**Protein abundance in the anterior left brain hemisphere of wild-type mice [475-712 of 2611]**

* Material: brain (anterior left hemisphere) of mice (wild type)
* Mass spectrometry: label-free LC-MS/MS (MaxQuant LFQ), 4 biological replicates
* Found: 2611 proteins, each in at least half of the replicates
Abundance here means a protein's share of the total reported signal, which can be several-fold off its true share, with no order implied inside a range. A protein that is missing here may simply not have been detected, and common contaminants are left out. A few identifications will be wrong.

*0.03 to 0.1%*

| Gene | Protein id | Protein name |
| --- | --- | --- |
| Akr1b1 | P45376 | Aldo-keto reductase family 1 member B1 |
| Anxa5 | P48036 | Annexin A5 |
| Apoe | P08226 | Apolipoprotein E |
| Asrgl1 | Q8C0M9 | Isoaspartyl peptidase/L-asparaginase |
| Atp5f1e | P56382 | ATP synthase F(1) complex subunit epsilon, mitochondrial |
| C1qbp | O35658 | Complement component 1 Q subcomponent-binding protein, mitochondrial |
| Cct5 | P80316 | T-complex protein 1 subunit epsilon |
| Ctbp1 | O88712 | C-terminal-binding protein 1 |
| Cyrib | Q921M7 | CYFIP-related Rac1 interactor B |
| Dpysl4 | O35098 | Dihydropyrimidinase-related protein 4 |
| Eef1b | O70251 | Elongation factor 1-beta |
| Epn1 | Q80VP1 | Epsin-1 |
| Gpd1l | Q3ULJ0 | Glycerol-3-phosphate dehydrogenase 1-like protein |
| H2ax | P27661 | Histone H2AX |
| Hapln1 | Q9QUP5 | Hyaluronan and proteoglycan link protein 1 |
| Hnrnpd | Q60668 | Heterogeneous nuclear ribonucleoprotein D0 |
| Hpca | P84075 | Neuron-specific calcium-binding protein hippocalcin |
| Igsf8 | Q8R366 | Immunoglobulin superfamily member 8 |
| Mag | P20917 | Myelin-associated glycoprotein |
| Marcks | P26645 | Myristoylated alanine-rich C-kinase substrate |
| Myo5a | Q99104 | Unconventional myosin-Va |
| Napa | Q9DB05 | Alpha-soluble NSF attachment protein |
| Naxe | Q8K4Z3 | NAD(P)H-hydrate epimerase |
| Opcml | Q6DFY2 | Opioid-binding protein/cell adhesion molecule-like |
| Pak1 | O88643 | Serine/threonine-protein kinase PAK 1 |
| Ppp1r1b | Q60829 | Protein phosphatase 1 regulatory subunit 1B |
| Ppp1r7 | Q3UM45 | Protein phosphatase 1 regulatory subunit 7 |
| Psma1 | Q9R1P4 | Proteasome subunit alpha type-1 |
| Psma2 | P49722 | Proteasome subunit alpha type-2 |
| Rab1a | Q5SW88 | RAB1A, member RAS oncogene family |
| Rab3c | P62823 | Ras-related protein Rab-3C |
| Suclg1 | Q9WUM5 | Succinate--CoA ligase [ADP/GDP-forming] subunit alpha, mitochondrial |
| Taldo1 | Q93092 | Transaldolase |
| Tceal3 | Q8R0A5 | Transcription elongation factor A protein-like 3 |
| Timm9 | Q9WV98 | Mitochondrial import inner membrane translocase subunit Tim9 |
| Tnik | P83510 | Traf2 and NCK-interacting protein kinase |
| Vps29 | Q9QZ88 | Vacuolar protein sorting-associated protein 29 |
| Wasf1 | Q8R5H6 | Actin-binding protein WASF1 |

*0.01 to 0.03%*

| Gene | Accession | Description |
| --- | --- | --- |
| Aak1 | Q3UHJ0 | AP2-associated protein kinase 1 |
| Acaa2 | Q8BWT1 | 3-ketoacyl-CoA thiolase, mitochondrial |
| Acadl | P51174 | Long-chain specific acyl-CoA dehydrogenase, mitochondrial |
| Acp1 | Q9D358 | Low molecular weight phosphotyrosine protein phosphatase |
| Actn4 | P57780 | Alpha-actinin-4 |
| Adap1 | E9PY16 | ArfGAP with dual PH domains 1 |
| Adh5 | P28474 | Alcohol dehydrogenase class-3 |
| Ahsa1 | Q8BK64 | Activator of 90 kDa heat shock protein ATPase homolog 1 |
| Akap5 | D3YVF0 | A-kinase anchor protein 5 |
| Alad | P10518 | Delta-aminolevulinic acid dehydratase |
| Aldh1l1 | Q8R0Y6 | Cytosolic 10-formyltetrahydrofolate dehydrogenase |
| Aldh9a1 | Q9JLJ2 | 4-trimethylaminobutyraldehyde dehydrogenase |
| Anp32a | O35381 | Acidic leucine-rich nuclear phosphoprotein 32 family member A |
| Apoa1 | Q00623 | Apolipoprotein A-I |
| Arfgap1 | Q9EPJ9 | ADP-ribosylation factor GTPase-activating protein 1 |
| Arpc5 | Q9CPW4 | Actin-related protein 2/3 complex subunit 5 |
| Ass1 | P16460 | Argininosuccinate synthase |
| Atp2a2 | O55143 | Sarcoplasmic/endoplasmic reticulum calcium ATPase 2 |
| Atp5mk | Q78IK2 | ATP synthase F(0) complex subunit k, mitochondrial |
| Atp6v1g1 | Q9CR51 | V-type proton ATPase subunit G 1 |
| Auh | Q9JLZ3 | Methylglutaconyl-CoA hydratase, mitochondrial |
| Baiap2 | Q8BKX1 | BAR/IMD domain-containing adapter protein 2 |
| Bcat1 | P24288 | Branched-chain-amino-acid aminotransferase, cytosolic |
| Bdh1 | Q80XN0 | D-beta-hydroxybutyrate dehydrogenase, mitochondrial |
| Bsg | P18572 | Basigin |
| Bsn | O88737 | Protein bassoon |
| Btf3l4 | Q9CQH7 | Transcription factor BTF3 homolog 4 |
| Cadm2 | Q8BLQ9 | Cell adhesion molecule 2 |
| Camk2d | E9Q1W0 | Calcium/calmodulin-dependent protein kinase |
| Camk2g | A0A2I3BQP6 | Calcium/calmodulin-dependent protein kinase |
| Camk4 | P08414 | Calcium/calmodulin-dependent protein kinase type IV |
| Cct4 | P80315 | T-complex protein 1 subunit delta |
| Cct7 | P80313 | T-complex protein 1 subunit eta |
| Cct8 | P42932 | T-complex protein 1 subunit theta |
| Cd47 | A0A2R8VK70 | Integrin-associated protein |
| Cfl2 | P45591 | Cofilin-2 |
| Cisd1 | Q91WS0 | CDGSH iron-sulfur domain-containing protein 1 |
| Cops2 | P61202 | COP9 signalosome complex subunit 2 |
| Cops3 | O88543 | COP9 signalosome complex subunit 3 |
| Copz1 | P61924 | Coatomer subunit zeta-1 |
| Coro1b | Q9WUM3 | Coronin-1B |
| Coro1c | Q9WUM4 | Coronin-1C |
| Cotl1 | Q9CQI6 | Coactosin-like protein |
| Crk | Q64010 | Adapter molecule crk |
| Csnk2a1 | Q60737 | Casein kinase II subunit alpha |
| Ctsb | P10605 | Cathepsin B |
| Cttn | Q60598 | Src substrate cortactin |
| Cyb5b | Q9CQX2 | Cytochrome b5 type B |
| Dbnl | Q62418 | Drebrin-like protein |
| Dmxl2 | Q8BPN8 | DmX-like protein 2 |
| Dnajc11 | Q5U458 | DnaJ homolog subfamily C member 11 |
| Dnajc6 | Q80TZ3 | Auxilin |
| Dnm3 | Q8BZ98 | Dynamin-3 |
| Dusp3 | Q9D7X3 | Dual specificity protein phosphatase 3 |
| Dynll1 | P63168 | Dynein light chain 1, cytoplasmic |
| Echs1 | Q8BH95 | Enoyl-CoA hydratase, mitochondrial |
| Efhd2 | Q9D8Y0 | EF-hand domain-containing protein D2 |
| Ehd3 | Q9QXY6 | EH domain-containing protein 3 |
| Eif3h | Q91WK2 | Eukaryotic translation initiation factor 3 subunit H |
| Eloc | P83940 | Elongin-C |
| Enoph1 | Q8BGB7 | Enolase-phosphatase E1 |
| Epdr1 | Q99M71 | Mammalian ependymin-related protein 1 |
| Etfb | Q9DCW4 | Electron transfer flavoprotein subunit beta |
| Fbxo2 | Q80UW2 | F-box only protein 2 |
| Fgf12 | P61329 | Fibroblast growth factor 12 |
| Fis1 | Q9CQ92 | Mitochondrial fission 1 protein |
| Fkbp2 | P45878 | Peptidyl-prolyl cis-trans isomerase FKBP2 |
| Fus | P56959 | RNA-binding protein FUS |
| Gad1 | P48318 | Glutamate decarboxylase 1 |
| Gnai2 | P08752 | Guanine nucleotide-binding protein G(i) subunit alpha-2 |
| Gnaq | P21279 | Guanine nucleotide-binding protein G(q) subunit alpha |
| Gnb5 | P62881 | Guanine nucleotide-binding protein subunit beta-5 |
| Gphn | Q8BUV3 | Gephyrin |
| Gpm6a | P35802 | Neuronal membrane glycoprotein M6-a |
| Grhpr | Q91Z53 | Glyoxylate reductase/hydroxypyruvate reductase |
| Gripap1 | Q8VD04 | GRIP1-associated protein 1 |
| Gsta4 | P24472 | Glutathione S-transferase A4 |
| H2bc26/H2bu2/H2bc21 | Q8CGP0 | Histone H2B type 3-B |
| Hadh | Q61425 | Hydroxyacyl-coenzyme A dehydrogenase, mitochondrial |
| Hnrnpa0 | Q9CX86 | Heterogeneous nuclear ribonucleoprotein A0 |
| Hnrnpab | Q99020 | Heterogeneous nuclear ribonucleoprotein A/B |
| Hnrnpc | Q9Z204 | Heterogeneous nuclear ribonucleoproteins C1/C2 |
| Hnrnpm | Q9D0E1 | Heterogeneous nuclear ribonucleoprotein M |
| Hsd17b10 | O08756 | 3-hydroxyacyl-CoA dehydrogenase type-2 |
| Hsp90b1 | P08113 | Endoplasmin |
| Hspa12b | Q9CZJ2 | Heat shock 70 kDa protein 12B |
| Icam5 | Q60625 | Intercellular adhesion molecule 5 |
| Idh1 | O88844 | Isocitrate dehydrogenase [NADP] cytoplasmic |
| Idh2 | P54071 | Isocitrate dehydrogenase [NADP], mitochondrial |
| Kbtbd11 | Q8BNW9 | Kelch repeat and BTB domain-containing protein 11 |
| Kpnb1 | P70168 | Importin subunit beta-1 |
| Lancl2 | Q9JJK2 | LanC-like protein 2 |
| Lasp1 | Q61792 | LIM and SH3 domain protein 1 |
| Lgalsl | Q8VED9 | Galectin-related protein |
| Lgi1 | Q9JIA1 | Leucine-rich glioma-inactivated protein 1 |
| Lin7c | O88952 | Protein lin-7 homolog C |
| Lmna | P48678 | Prelamin-A/C |
| Lsamp | Q8BLK3 | Limbic system-associated membrane protein |
| Map4 | P27546 | Microtubule-associated protein 4 |
| Micos13 | Q8R404 | MICOS complex subunit MIC13 |
| Mlf2 | Q99KX1 | Myeloid leukemia factor 2 |
| Mtch2 | Q791V5 | Mitochondrial carrier homolog 2 |
| Mtnd5 | P03921 | NADH-ubiquinone oxidoreductase chain 5 |
| Mtpn | P62774 | Myotrophin |
| Myef2 | Q8C854 | Myelin expression factor 2 |
| Nckap1 | P28660 | Nck-associated protein 1 |
| Ncl | P09405 | Nucleolin |
| Ndrg1 | Q62433 | Protein NDRG1 |
| Ndufa11 | Q9D8B4 | NADH dehydrogenase [ubiquinone] 1 alpha subcomplex subunit 11 |
| Ndufa7 | Q9Z1P6 | NADH dehydrogenase [ubiquinone] 1 alpha subcomplex subunit 7 |
| Ndufb1 | P0DN34 | NADH dehydrogenase [ubiquinone] 1 beta subcomplex subunit 1 |
| Ndufb11 | O09111 | NADH dehydrogenase [ubiquinone] 1 beta subcomplex subunit 11, mitochondrial |
| Ndufb2 | Q9CPU2 | NADH dehydrogenase [ubiquinone] 1 beta subcomplex subunit 2, mitochondrial |
| Ndufb3 | Q9CQZ6 | NADH dehydrogenase [ubiquinone] 1 beta subcomplex subunit 3 |
| Ndufb4 | Q9CQC7 | NADH dehydrogenase [ubiquinone] 1 beta subcomplex subunit 4 |
| Ndufc2 | Q9CQ54 | NADH dehydrogenase [ubiquinone] 1 subunit C2 |
| Ndufs5 | Q99LY9 | NADH dehydrogenase [ubiquinone] iron-sulfur protein 5 |
| Negr1 | Q80Z24 | Neuronal growth regulator 1 |
| Nfasc | A0A087WPX3 | Neurofascin |
| Nherf1 | P70441 | Na(+)/H(+) exchange regulatory cofactor NHE-RF1 |
| Nono | Q99K48 | Non-POU domain-containing octamer-binding protein |
| Nrcam | Q810U4 | Neuronal cell adhesion molecule |
| Nt5c | Q9JM14 | 5'(3')-deoxyribonucleotidase, cytosolic type |
| Opa1 | P58281 | Dynamin-like GTPase OPA1, mitochondrial |
| Osbpl1a | Q91XL9 | Oxysterol-binding protein-related protein 1 |
| Oxr1 | Q4KMM3 | Oxidation resistance protein 1 |
| Pabpc1 | P29341 | Polyadenylate-binding protein 1 |
| Pafah1b1 | P63005 | Platelet-activating factor acetylhydrolase IB subunit beta |
| Palm | Q9Z0P4 | Paralemmin-1 |
| Pcca | Q91ZA3 | Propionyl-CoA carboxylase alpha chain, mitochondrial |
| Pcsk1n | Q9QXV0 | ProSAAS |
| Pdcd6 | P12815 | Programmed cell death protein 6 |
| Pde1b | Q01065 | Dual specificity calcium/calmodulin-dependent 3',5'-cyclic nucleotide phosphodiesterase 1B |
| Pdxp | P60487 | Chronophin |
| Pgm1 | Q9D0F9 | Phosphoglucomutase-1 |
| Pgm2l1 | Q8CAA7 | Glucose 1,6-bisphosphate synthase |
| Pgp | Q8CHP8 | Glycerol-3-phosphate phosphatase |
| Pgrmc1 | O55022 | Membrane-associated progesterone receptor component 1 |
| Phf24 | Q80TL4 | PHD finger protein 24 |
| Pin1 | Q9QUR7 | Peptidyl-prolyl cis-trans isomerase NIMA-interacting 1 |
| Pip4k2b | Q80XI4 | Phosphatidylinositol 5-phosphate 4-kinase type-2 beta |
| Pip5k1c | O70161 | Phosphatidylinositol 4-phosphate 5-kinase type-1 gamma |
| Plcb1 | Q9Z1B3 | 1-phosphatidylinositol 4,5-bisphosphate phosphodiesterase beta-1 |
| Plec | Q9QXS1 | Plectin |
| Ppm1h | Q3UYC0 | Protein phosphatase 1H |
| Ppp1cc | P63087 | Serine/threonine-protein phosphatase PP1-gamma catalytic subunit |
| Ppp2ca | P63330 | Serine/threonine-protein phosphatase 2A catalytic subunit alpha isoform |
| Ppp3cb | P48453 | Serine/threonine-protein phosphatase 2B catalytic subunit beta isoform |
| Prkacb | P68181 | cAMP-dependent protein kinase catalytic subunit beta |
| Prkar1a | Q9DBC7 | cAMP-dependent protein kinase type I-alpha regulatory subunit |
| Psd3 | E9PUC5 | PH and SEC7 domain-containing protein 3 |
| Psma3 | O70435 | Proteasome subunit alpha type-3 |
| Psma4 | Q9R1P0 | Proteasome subunit alpha type-4 |
| Psma6 | Q9QUM9 | Proteasome subunit alpha type-6 |
| Psma7 | Q9Z2U0 | Proteasome subunit alpha type-7 |
| Psmb1 | O09061 | Proteasome subunit beta type-1 |
| Psmb2 | Q9R1P3 | Proteasome subunit beta type-2 |
| Psmb3 | Q9R1P1 | Proteasome subunit beta type-3 |
| Psmb4 | P99026 | Proteasome subunit beta type-4 |
| Psmb5 | O55234 | Proteasome subunit beta type-5 |
| Psmb6 | Q60692 | Proteasome subunit beta type-6 |
| Psmd2 | Q8VDM4 | 26S proteasome non-ATPase regulatory subunit 2 |
| Ptpa | P58389 | Serine/threonine-protein phosphatase 2A activator |
| Pygm | Q9WUB3 | Glycogen phosphorylase, muscle form |
| Rab11b | P46638 | Ras-related protein Rab-11B |
| Rab2a | P53994 | Ras-related protein Rab-2A |
| Rab7a | P51150 | Ras-related protein Rab-7a |
| Rala | P63321 | Ras-related protein Ral-A |
| Rap1b | Q99JI6 | Ras-related protein Rap-1b |
| Reep5 | G3X8R0 | Receptor expression-enhancing protein |
| Rgs7 | O54829 | Regulator of G-protein signaling 7 |
| Rida | P52760 | 2-iminobutanoate/2-iminopropanoate deaminase |
| Rock2 | F8VPK5 | Rho-associated protein kinase |
| Rph3a | P47708 | Rabphilin-3A |
| Rpl10 | Q6ZWV3 | Large ribosomal subunit protein uL16 |
| Rplp0 | P14869 | Large ribosomal subunit protein uL10 |
| Rps20 | P60867 | Small ribosomal subunit protein uS10 |
| Rps7 | P62082 | Small ribosomal subunit protein eS7 |
| Sars1 | P26638 | Serine--tRNA ligase, cytoplasmic |
| Scamp1 | Q8K021 | Secretory carrier-associated membrane protein 1 |
| Sfpq | Q8VIJ6 | Splicing factor, proline- and glutamine-rich |
| Slc4a4 | E9Q8N8 | Anion exchange protein |
| Spr | Q64105 | Sepiapterin reductase |
| Srr | Q9QZX7 | Serine racemase |
| St13 | Q99L47 | Hsc70-interacting protein |
| Sv2b | Q8BG39 | Synaptic vesicle glycoprotein 2B |
| Tardbp | Q921F2 | TAR DNA-binding protein 43 |
| Tf | Q921I1 | Serotransferrin |
| Timm8a1 | Q9WVA2 | Mitochondrial import inner membrane translocase subunit Tim8 A |
| Tomm22 | Q9CPQ3 | Mitochondrial import receptor subunit TOM22 homolog |
| Tomm70 | Q9CZW5 | Mitochondrial import receptor subunit TOM70 |
| Tppp3 | Q9CRB6 | Tubulin polymerization-promoting protein family member 3 |
| Tst | P52196 | Thiosulfate sulfurtransferase |
| Txn | P10639 | Thioredoxin |
| Txnl1 | Q8CDN6 | Thioredoxin-like protein 1 |
| Ube2l3 | P68037 | Ubiquitin-conjugating enzyme E2 L3 |
| Uqcrh | P99028 | Cytochrome b-c1 complex subunit 6, mitochondrial |
| Vapb | Q9QY76 | Vesicle-associated membrane protein-associated protein B |
| Vps35 | Q9EQH3 | Vacuolar protein sorting-associated protein 35 |
| Wdr7 | Q920I9 | WD repeat-containing protein 7 |